# Bifunctional purine biosynthesis protein PurH (purH), Pseudomonas putida [Q88DK3]

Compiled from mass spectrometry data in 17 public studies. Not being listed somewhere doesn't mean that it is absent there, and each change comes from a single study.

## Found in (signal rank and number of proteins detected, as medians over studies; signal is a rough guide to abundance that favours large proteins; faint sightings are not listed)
- cultured cells  #200 of 2000 (16 studies, middle half 180 to 250)

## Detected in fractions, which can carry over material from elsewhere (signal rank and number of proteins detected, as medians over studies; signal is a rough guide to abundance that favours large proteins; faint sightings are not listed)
- cultured cells, membranes  #180 of 2400 (1 study)

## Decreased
- membrane-enriched fraction of cultured Pseudomonas putida BIRD-1 ΔaepXVW mutant cells | 2-aminoethylphosphonate as sole phosphorus source vs low phosphate | 1.7x (n=3)
- Pseudomonas putida KT2440 engineered strain 2595 | 24 h vs 8 h in deepwell plates | 1.6x (n=3)
- Pseudomonas putida KT2440 engineered strain 2595 | 48 h vs 8 h in deepwell plates | 1.6x (n=3)